Title: Tetraspanin (CD9) in Chlorocebus sabaeus [A0A0D9RED0]

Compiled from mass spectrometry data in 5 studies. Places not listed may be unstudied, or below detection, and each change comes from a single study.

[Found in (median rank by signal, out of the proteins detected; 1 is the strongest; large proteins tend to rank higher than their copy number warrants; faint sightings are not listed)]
* COS-7 cells; #550 of 7900 (1 study)
* Vero E6 cells (Chlorocebus sabaeus with Severe acute respiratory syndrome coronavirus 2); #1000 of 2900 (4 studies, 340 to 1900)
* Vero E6 cells; #1900 of 5100 (2 studies, 1700 to 2100)